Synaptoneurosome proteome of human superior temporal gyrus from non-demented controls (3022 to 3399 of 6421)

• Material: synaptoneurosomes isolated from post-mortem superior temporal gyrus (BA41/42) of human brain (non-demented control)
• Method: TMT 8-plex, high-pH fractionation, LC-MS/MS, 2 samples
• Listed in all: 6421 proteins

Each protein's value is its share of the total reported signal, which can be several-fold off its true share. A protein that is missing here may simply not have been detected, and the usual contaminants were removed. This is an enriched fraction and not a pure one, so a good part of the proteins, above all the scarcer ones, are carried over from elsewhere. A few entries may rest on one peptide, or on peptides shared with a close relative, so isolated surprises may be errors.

3022. MAEA	59 ppm, known location: cytoplasm and nucleus
3023. SLC25A14	59 ppm, known location: mitochondrion
3024. GNG10	59 ppm, known location: cell membrane
3025. PPM1E	59 ppm, known location: nucleus and cytoplasm
3026. EHD4	58 ppm, known location: early endosome membrane and recycling endosome membrane
3027. SLC7A5	58 ppm, known location: apical cell membrane and cell membrane
3028. WDR26	58 ppm, known location: cytoplasm and nucleus
3029. CLTCL1	58 ppm, known location: cytoplasmic vesicle membrane and membrane
3030. RAB11FIP2	58 ppm, known location: cell projection and phagocytic cup
3031. PSMB3	58 ppm, known location: cytoplasm and nucleus
3032. GRAMD4	58 ppm, known location: mitochondrion and endoplasmic reticulum
3033. CELSR2/CELSR1	58 ppm, known location: cell membrane
3034. RPS6KB1	58 ppm, known location: synapse and synaptosome
3035. TRAPPC14	58 ppm, known location: cytoplasm and cytoskeleton
3036. ELAVL1	58 ppm, known location: cytoplasm and nucleus
3037. HECTD3	58 ppm, known location: cytoplasm and perinuclear region
3038. COMMD3	58 ppm, known location: cytoplasm and nucleus
3039. DRG2	58 ppm, known location: nucleus and cytoplasm
3040. PPOX	58 ppm, known location: mitochondrion
3041. TCEAL6	58 ppm, known location: nucleus
3042. PIGT	58 ppm, known location: endoplasmic reticulum
3043. TK2	58 ppm, known location: mitochondrion
3044. PPP6R1	58 ppm, known location: cytoplasm
3045. GSTZ1	58 ppm
3046. TCAF1	58 ppm, known location: cell membrane
3047. SLITRK4	58 ppm, known location: membrane and cell membrane
3048. THSD7A	58 ppm, known location: cell membrane and cell projection
3049. DGKE	58 ppm, known location: membrane and cytoplasm
3050. BCAT1	58 ppm, known location: cytoplasm
3051. GBA1	58 ppm, known location: lysosome
3052. SYNGR2	58 ppm, known location: cytoplasmic vesicle membrane and cytoplasmic vesicle
3053. ERH	58 ppm, known location: nucleus
3054. LRRC4B	58 ppm, known location: membrane and presynaptic cell membrane
3055. TARDBP	58 ppm, known location: nucleus and cytoplasm
3056. EVL	58 ppm, known location: cytoplasm and cytoskeleton
3057. OGFRL1	58 ppm
3058. COQ9	58 ppm, known location: mitochondrion
3059. ILDR2	58 ppm
3060. NIPSNAP3B	58 ppm
3061. PRUNE1	58 ppm, known location: cytoplasm and nucleus
3062. DGUOK	57 ppm, known location: mitochondrion
3063. STMN3	57 ppm, known location: Golgi and cell projection
3064. STUM	57 ppm, known location: membrane
3065. PRXL2B	57 ppm, known location: cytoplasm and cytosol
3066. H2AX/H2AC25/H2AC7/…	57 ppm, known location: nucleus and chromosome
3067. BUB3	57 ppm, known location: nucleus and chromosome
3068. LPGAT1	57 ppm, known location: endoplasmic reticulum
3069. LRRFIP1	57 ppm, known location: nucleus and cytoplasm
3070. DHRS4	57 ppm, known location: peroxisome and nucleus
3071. TRAPPC4	57 ppm, known location: postsynaptic cell membrane and Golgi
3072. NFU1	57 ppm, known location: mitochondrion and cytoplasm
3073. DUSP26	57 ppm, known location: cytoplasm and nucleus
3074. NAPEPLD	57 ppm, known location: Golgi and early endosome membrane
3075. TATDN1	57 ppm, known location: nucleus
3076. RPL21	57 ppm, known location: cytoplasm and cytosol
3077. SLC43A2	57 ppm, known location: cell membrane and basolateral cell membrane
3078. TCF25	57 ppm, known location: nucleus and cytoplasm
3079. SRSF3	57 ppm, known location: nucleus and cytoplasm
3080. MRPS2	57 ppm, known location: mitochondrion
3081. CCDC47	57 ppm, known location: endoplasmic reticulum and rough endoplasmic reticulum membrane
3082. MERTK	57 ppm, known location: cell membrane
3083. GID8	57 ppm, known location: cytoplasm and nucleus
3084. UBE2I	57 ppm, known location: nucleus and cytoplasm
3085. TPMT	56 ppm, known location: cytoplasm
3086. LYRM7	56 ppm, known location: mitochondrion
3087. RGS7BP	56 ppm, known location: nucleus and cytoplasm
3088. VKORC1L1	56 ppm, known location: endoplasmic reticulum
3089. SF3B3	56 ppm, known location: nucleus
3090. CD151	56 ppm, known location: cell membrane
3091. DHCR7	56 ppm, known location: endoplasmic reticulum
3092. PFDN4	56 ppm, known location: nucleus and cytoplasm
3093. RPS25	56 ppm, known location: cytoplasm
3094. CRTC1	56 ppm, known location: cytoplasm and nucleus
3095. CAPRIN1	56 ppm, known location: cytoplasm and cytoplasmic ribonucleoprotein granule
3096. CDC34	56 ppm, known location: cytoplasm and nucleus
3097. NUDCD2	56 ppm, known location: chromosome and centromere
3098. AGFG2	56 ppm
3099. CEP97	56 ppm, known location: cytoplasm and cytoskeleton
3100. ITM2C	56 ppm, known location: lysosome and cell membrane
3101. CLYBL	56 ppm, known location: mitochondrion
3102. ELMOD1	56 ppm
3103. LRRC8D	56 ppm, known location: cell membrane and endoplasmic reticulum
3104. SARDH	56 ppm, known location: mitochondrion
3105. ACYP1	56 ppm
3106. DHX15	56 ppm, known location: nucleus and nucleolus
3107. LIMS1	56 ppm, known location: cell junction and focal adhesion
3108. TMED10	56 ppm, known location: endoplasmic reticulum and Golgi
3109. COX8A	56 ppm, known location: mitochondrion
3110. GPAA1	56 ppm, known location: endoplasmic reticulum
3111. MECP2	56 ppm, known location: nucleus
3112. CNR1	56 ppm, known location: cell membrane and membrane raft
3113. PAK3	56 ppm, known location: cytoplasm
3114. RNF126	56 ppm, known location: cytoplasm and nucleus
3115. WASF2	56 ppm, known location: cytoplasm and cytoskeleton
3116. GALK1	56 ppm
3117. NSDHL	55 ppm, known location: endoplasmic reticulum and lipid droplet
3118. PPP1R3F	55 ppm, known location: membrane
3119. GABRB3	55 ppm, known location: postsynaptic cell membrane and cell membrane
3120. BLTP3A	55 ppm, known location: late endosome
3121. WIPF3	55 ppm, known location: cytoplasm
3122. BOLA3	55 ppm, known location: mitochondrion
3123. RAC3	55 ppm, known location: cytoplasm and endomembrane system
3124. ABCC8	55 ppm, known location: cell membrane
3125. PIK3C2A	55 ppm, known location: cell membrane and cytoplasmic vesicle
3126. PSMA2	55 ppm, known location: cytoplasm and nucleus
3127. C3orf33	55 ppm, known location: membrane and secreted
3128. JPH1	55 ppm, known location: cell membrane and endoplasmic reticulum
3129. BNIP1	55 ppm, known location: endoplasmic reticulum and mitochondrion
3130. UBE2Q1/UBE2Q2	55 ppm, known location: nucleus and cell projection
3131. MRPL44	55 ppm, known location: mitochondrion
3132. RIN1	55 ppm, known location: cytoplasm and membrane
3133. PRKAB2	55 ppm
3134. PRKAA2	55 ppm, known location: cytoplasm and nucleus
3135. TMEFF1	55 ppm, known location: cell membrane
3136. KATNAL2	55 ppm, known location: cytoplasm and cytoskeleton
3137. ABRAXAS2	55 ppm, known location: cytoplasm and nucleus
3138. ULK1	55 ppm, known location: cytoplasm and cytosol
3139. ATOX1	55 ppm
3140. PPP1R2/PPP1R2B	55 ppm
3141. GABARAP	55 ppm, known location: cytoplasmic vesicle and autophagosome membrane
3142. NKIRAS1	55 ppm, known location: cytoplasm
3143. SEC23IP	55 ppm, known location: cytoplasmic vesicle and copii-coated vesicle membrane
3144. RPL26	54 ppm, known location: cytoplasm
3145. GLRX	54 ppm, known location: cytoplasm
3146. ABLIM3	54 ppm, known location: cytoplasm
3147. ZW10	54 ppm, known location: cytoplasm and endoplasmic reticulum
3148. L3HYPDH	54 ppm
3149. RRM2B	54 ppm, known location: cytoplasm and nucleus
3150. GAA	54 ppm, known location: lysosome
3151. TNS3	54 ppm, known location: cell junction and focal adhesion
3152. KLHL2	54 ppm, known location: cytoplasm and cytoskeleton
3153. SEC24B	54 ppm, known location: cytoplasmic vesicle and copii-coated vesicle membrane
3154. GPC4	54 ppm, known location: cell membrane and secreted
3155. FGF12	54 ppm, known location: nucleus
3156. MCU	54 ppm, known location: mitochondrion
3157. FKBP2	54 ppm, known location: endoplasmic reticulum
3158. GLP2R	54 ppm
3159. PDE8B	54 ppm
3160. IGF1R	54 ppm, known location: cell membrane
3161. VPS26C	54 ppm, known location: endosome
3162. EPM2AIP1	54 ppm, known location: endoplasmic reticulum
3163. SCG5	54 ppm, known location: secreted
3164. INPP5K	54 ppm, known location: endoplasmic reticulum and cytoplasm
3165. GLS2	54 ppm, known location: mitochondrion
3166. PPP2R2D	54 ppm, known location: cytoplasm
3167. PSME3	53 ppm, known location: nucleus and cytoplasm
3168. TUBB8	53 ppm, known location: cytoplasm and cytoskeleton
3169. PTPRJ	53 ppm, known location: cell membrane and cell projection
3170. SH3RF1	53 ppm, known location: cytoplasm and perinuclear region
3171. GALE	53 ppm
3172. ATP5MJ	53 ppm, known location: mitochondrion
3173. TTBK1	53 ppm, known location: cytoplasm
3174. HSPA6	53 ppm
3175. GATD1	53 ppm, known location: secreted and early endosome
3176. JCAD	53 ppm, known location: cell junction and adherens junction
3177. CERS1	53 ppm, known location: endoplasmic reticulum
3178. SNAPIN	53 ppm, known location: membrane and cytoplasm
3179. HNRNPAB	53 ppm, known location: nucleus and cytoplasm
3180. WASF3	53 ppm, known location: cytoplasm and cytoskeleton
3181. TRAF3	53 ppm
3182. BRK1	53 ppm, known location: cytoplasm and cytoskeleton
3183. RAB8B	53 ppm, known location: cell membrane and cytoplasmic vesicle
3184. VTI1B	53 ppm, known location: early endosome membrane and late endosome membrane
3185. H1-0	53 ppm, known location: nucleus and chromosome
3186. PSMB4	53 ppm, known location: cytoplasm and nucleus
3187. STX2	53 ppm, known location: membrane
3188. RBBP9	53 ppm
3189. MRPL20	53 ppm, known location: mitochondrion
3190. MTMR7	53 ppm, known location: cytoplasm and endomembrane system
3191. PPAT	53 ppm
3192. RPN2	53 ppm, known location: endoplasmic reticulum
3193. RETSAT	53 ppm, known location: endoplasmic reticulum
3194. GSK3A	53 ppm
3195. C18orf32	53 ppm, known location: endoplasmic reticulum and lipid droplet
3196. WIPI2	52 ppm, known location: preautophagosomal structure membrane
3197. STX18	52 ppm, known location: endoplasmic reticulum and Golgi
3198. FBXL18	52 ppm
3199. HEATR5B	52 ppm, known location: cytoplasm and perinuclear region
3200. ELFN2	52 ppm, known location: membrane
3201. TMEM132B	52 ppm, known location: membrane
3202. RUFY1	52 ppm, known location: early endosome membrane
3203. PARP4	52 ppm, known location: cytoplasm and nucleus
3204. LYSMD2	52 ppm
3205. SLC39A6	52 ppm, known location: cell membrane and cell projection
3206. LYSMD1	52 ppm
3207. ATE1	52 ppm, known location: nucleus and cytoplasm
3208. GIGYF2	52 ppm
3209. TMCC2	52 ppm, known location: endoplasmic reticulum
3210. CCDC124	52 ppm, known location: cytoplasm and cytoskeleton
3211. ABL2	52 ppm, known location: cytoplasm and cytoskeleton
3212. RBBP4	52 ppm, known location: nucleus and chromosome
3213. ADCY5	52 ppm, known location: cell membrane and cell projection
3214. THTPA	52 ppm, known location: cytoplasm
3215. PRKN	52 ppm, known location: cytoplasm and cytosol
3216. PREB	52 ppm, known location: endoplasmic reticulum and nucleus
3217. IGLON5	52 ppm, known location: secreted
3218. SET	52 ppm, known location: cytoplasm and cytosol
3219. TXNDC9	51 ppm, known location: cytoplasm and nucleus
3220. DERL1	51 ppm, known location: endoplasmic reticulum
3221. USP25	51 ppm, known location: cytoplasm and nucleus
3222. FN3KRP	51 ppm
3223. GSDME	51 ppm, known location: cell membrane and cytoplasm
3224. UBA5	51 ppm, known location: cytoplasm and nucleus
3225. TST	51 ppm, known location: mitochondrion
3226. PRKAG2	51 ppm
3227. HOOK1	51 ppm, known location: cytoplasm and cytoskeleton
3228. CLPP	51 ppm, known location: mitochondrion
3229. DPP9	51 ppm, known location: cytoplasm and cytosol
3230. COX7A1	51 ppm, known location: mitochondrion
3231. AAMP	51 ppm, known location: cell membrane and cytoplasm
3232. DCPS	51 ppm, known location: cytoplasm and nucleus
3233. M6PR	51 ppm, known location: lysosome
3234. KCNIP4	51 ppm, known location: cell membrane and cytoplasm
3235. SNTB1	51 ppm, known location: cell membrane and sarcolemma
3236. ADAM9	51 ppm, known location: cell membrane and secreted
3237. MRPL40	51 ppm, known location: mitochondrion
3238. ABCB10	51 ppm, known location: mitochondrion
3239. COX14	51 ppm, known location: mitochondrion
3240. MRPS25	51 ppm, known location: mitochondrion
3241. CTSA	51 ppm, known location: lysosome
3242. NUBPL	51 ppm, known location: mitochondrion
3243. EIF2B5	51 ppm, known location: cytoplasm and cytosol
3244. KLK6	51 ppm, known location: secreted and nucleus
3245. PARVA	51 ppm, known location: cell junction and focal adhesion
3246. TRAPPC11	51 ppm, known location: Golgi
3247. RGS12	51 ppm, known location: nucleus and cytoplasm
3248. PNCK	51 ppm, known location: cytoplasm and nucleus
3249. SLC25A40	51 ppm, known location: mitochondrion
3250. NUTF2	51 ppm, known location: cytoplasm and cytosol
3251. DHRS1	51 ppm, known location: endoplasmic reticulum
3252. DIABLO	51 ppm, known location: mitochondrion and cytoplasm
3253. NCSTN	50 ppm, known location: membrane and cytoplasmic vesicle membrane
3254. FMNL1	50 ppm, known location: cytoplasm and cell membrane
3255. MRPL9	50 ppm, known location: mitochondrion
3256. EPHB1	50 ppm, known location: cell membrane and early endosome membrane
3257. YOD1	50 ppm, known location: cytoplasm
3258. AMN1	50 ppm
3259. RFK	50 ppm, known location: cytoplasm
3260. ILF2	50 ppm, known location: nucleus and nucleolus
3261. FERRY3	50 ppm, known location: cytoplasm and early endosome
3262. AGPAT4	50 ppm, known location: endoplasmic reticulum
3263. NT5DC1	50 ppm
3264. DKK3	50 ppm, known location: secreted
3265. INPPL1	50 ppm, known location: cytoplasm and cytosol
3266. AGO1	50 ppm, known location: cytoplasm and p-body
3267. NIBAN2	50 ppm, known location: cytoplasm and cytosol
3268. SORD	50 ppm, known location: mitochondrion and cell projection
3269. ACAP3	50 ppm
3270. OCIAD2	50 ppm, known location: endosome and mitochondrion
3271. ATXN2	50 ppm, known location: cytoplasm
3272. PAIP1	50 ppm, known location: cytoplasm
3273. PHYHD1	50 ppm
3274. AIF1L	50 ppm, known location: cytoplasm and cytoskeleton
3275. CPEB3	50 ppm, known location: cytoplasm and nucleus
3276. STRN3	50 ppm, known location: cytoplasm and membrane
3277. MECR	50 ppm, known location: mitochondrion and cytoplasm
3278. FHIT	50 ppm, known location: cytoplasm and mitochondrion
3279. ILK	50 ppm, known location: cell junction and focal adhesion
3280. DCAKD	50 ppm
3281. CASKIN2	50 ppm, known location: cytoplasm
3282. PYGL	50 ppm, known location: cytoplasm and cytosol
3283. cDNA, FLJ94762, highly similar to Homo sapiens CUG triplet repeat, RNA binding protein 2 (CUGBP2),mRNA (V9GYD9)	50 ppm
3284. BPGM	50 ppm
3285. LYPLA2	50 ppm, known location: cytoplasm
3286. MRRF	50 ppm, known location: mitochondrion
3287. ACBD6	50 ppm, known location: cytoplasm and nucleus
3288. GNS	50 ppm, known location: lysosome
3289. COPS8	50 ppm, known location: cytoplasm and nucleus
3290. EEF1E1	50 ppm, known location: cytoplasm and cytosol
3291. UBE2F	50 ppm
3292. PPP2R5B	49 ppm, known location: cytoplasm
3293. EXD2	49 ppm, known location: mitochondrion and nucleus
3294. GFOD1	49 ppm, known location: secreted
3295. KCNA6/KCNA5	49 ppm, known location: cell membrane
3296. EIF3M	49 ppm, known location: cytoplasm
3297. CRPPA	49 ppm, known location: cytoplasm and cytosol
3298. DNAH8	49 ppm, known location: cytoplasm and cytoskeleton
3299. PIGQ	49 ppm
3300. LNPEP	49 ppm, known location: cell membrane and secreted
3301. RPA2	49 ppm, known location: nucleus and pml body
3302. ROCK1	49 ppm, known location: cytoplasm and cytoskeleton
3303. RAB39A	49 ppm, known location: cell membrane and cytoplasmic vesicle
3304. IFIT3	49 ppm, known location: cytoplasm and mitochondrion
3305. SVOP	49 ppm, known location: cytoplasmic vesicle and secretory vesicle
3306. PARS2	49 ppm, known location: mitochondrion
3307. PRAF2	49 ppm, known location: endosome membrane
3308. HTRA2	49 ppm, known location: mitochondrion and endoplasmic reticulum
3309. SAA1	49 ppm, known location: secreted
3310. NEK9	49 ppm, known location: cytoplasm and nucleus
3311. PLBD2	49 ppm, known location: lysosome
3312. TRAF2	49 ppm, known location: cytoplasm
3313. CHUK	49 ppm, known location: cytoplasm and nucleus
3314. STIM2	49 ppm, known location: endoplasmic reticulum
3315. SYT11	49 ppm, known location: cytoplasmic vesicle membrane and perikaryon
3316. TSTD1	49 ppm, known location: cytoplasm and perinuclear region
3317. CMTM5	49 ppm, known location: membrane
3318. TMED9	49 ppm, known location: endoplasmic reticulum and Golgi
3319. CPD	49 ppm, known location: cell membrane
3320. FTO	49 ppm
3321. GFPT1	49 ppm
3322. RPS6KC1	48 ppm, known location: cytoplasm and membrane
3323. STX4	48 ppm, known location: cell membrane and cell projection
3324. FKBP1B/FKBP1C	48 ppm, known location: cytoplasm and sarcoplasmic reticulum
3325. NAPRT	48 ppm, known location: cytoplasm and cytosol
3326. CRAL-TRIO domain-containing protein (H7C417)	48 ppm
3327. NUMB	48 ppm, known location: cell membrane and endosome membrane
3328. TMEM11	48 ppm, known location: mitochondrion
3329. H1-10	48 ppm, known location: nucleus and chromosome
3330. LARP6	48 ppm, known location: cytoplasm and nucleus
3331. RBM12	48 ppm, known location: nucleus
3332. DNAJC8	48 ppm, known location: nucleus
3333. cDNA FLJ60773, highly similar to Protein-glutamine gamma-glutamyltransferase 5(EC 2.3.2.13) (B4DPS8)	48 ppm
3334. XKR4	48 ppm, known location: cell membrane
3335. MOXD1	48 ppm, known location: endoplasmic reticulum
3336. ADGRB3	48 ppm, known location: cell membrane
3337. MAPK8IP1	48 ppm, known location: cytoplasm and perinuclear region
3338. FBXO3	48 ppm, known location: nucleus
3339. SHROOM2	48 ppm, known location: apical cell membrane and cell junction
3340. SLC9A7	48 ppm, known location: Golgi and recycling endosome membrane
3341. MRPS31	48 ppm, known location: mitochondrion
3342. SF3B2	48 ppm, known location: nucleus
3343. PAFAH1B2	48 ppm, known location: cytoplasm
3344. STK25	48 ppm, known location: cytoplasm and Golgi
3345. TIMMDC1	48 ppm, known location: mitochondrion
3346. MVB12B	48 ppm, known location: endosome and late endosome membrane
3347. DYNLRB1/DYNLRB2	48 ppm, known location: cytoplasm and cytoskeleton
3348. EMC2	48 ppm, known location: endoplasmic reticulum
3349. IBA57	48 ppm, known location: mitochondrion
3350. CA14	48 ppm, known location: membrane
3351. WDR19	48 ppm, known location: cell projection and cilium
3352. SEZ6L	48 ppm, known location: endoplasmic reticulum
3353. RBP1	48 ppm, known location: cytoplasm and lipid droplet
3354. NGLY1	48 ppm, known location: cytoplasm
3355. CMPK2	48 ppm, known location: mitochondrion
3356. PIK3CA	48 ppm
3357. C1QL3/C1QL2	47 ppm, known location: secreted
3358. TNFRSF21	47 ppm, known location: cell membrane
3359. ENTPD3	47 ppm, known location: cell membrane
3360. PDLIM5	47 ppm, known location: postsynaptic density and presynapse
3361. CMIP	47 ppm, known location: nucleus and cytoplasm
3362. NDUFAF3	47 ppm, known location: nucleus and mitochondrion
3363. SLC13A5	47 ppm, known location: cell membrane
3364. SCD5	47 ppm, known location: endoplasmic reticulum
3365. NT5C1A	47 ppm, known location: cytoplasm
3366. ABHD12	47 ppm, known location: endoplasmic reticulum
3367. ISLR2	47 ppm, known location: cell membrane
3368. POLR2H	47 ppm, known location: nucleus and nucleolus
3369. SIAE	47 ppm, known location: lysosome and cytoplasm
3370. SDC3	47 ppm, known location: cell membrane
3371. ZNF365	47 ppm, known location: cytoplasm and cytoskeleton
3372. KIF21B	47 ppm, known location: cytoplasm and cytoskeleton
3373. IDI1/IDI2	47 ppm, known location: peroxisome
3374. F8A1	47 ppm, known location: cytoplasm and nucleus
3375. TMEM9	47 ppm, known location: lysosome and late endosome membrane
3376. CFB	47 ppm, known location: secreted and cell surface
3377. AASS	47 ppm, known location: mitochondrion
3378. CDV3	47 ppm, known location: cytoplasm
3379. NAA10	47 ppm, known location: cytoplasm and nucleus
3380. ATG4B	47 ppm, known location: cytoplasm and cytosol
3381. VPS28	47 ppm, known location: cell membrane and late endosome membrane
3382. TXNDC17	47 ppm, known location: cytoplasm
3383. TMX1	47 ppm, known location: endoplasmic reticulum and mitochondrion
3384. SRP9	47 ppm, known location: cytoplasm
3385. ADAR	47 ppm, known location: cytoplasm and nucleus
3386. ITPKB	47 ppm, known location: cytoplasm and cytoskeleton
3387. LYZ	47 ppm, known location: secreted
3388. HOMER2	46 ppm, known location: cytoplasm and cell membrane
3389. HYPK	46 ppm, known location: nucleus and cytoplasm
3390. TMEM169	46 ppm, known location: membrane
3391. WDR91	46 ppm, known location: early endosome membrane and late endosome membrane
3392. ARC	46 ppm, known location: extracellular vesicle membrane and postsynaptic cell membrane
3393. PIP4P1	46 ppm, known location: late endosome membrane and lysosome
3394. LRBA	46 ppm, known location: cell membrane and endoplasmic reticulum
3395. PSME1	46 ppm
3396. MAL2	46 ppm, known location: cell membrane and apical cell membrane
3397. SYAP1	46 ppm, known location: cytoplasm and perinuclear region
3398. SLC6A9	46 ppm, known location: cell membrane
3399. PLP	46 ppm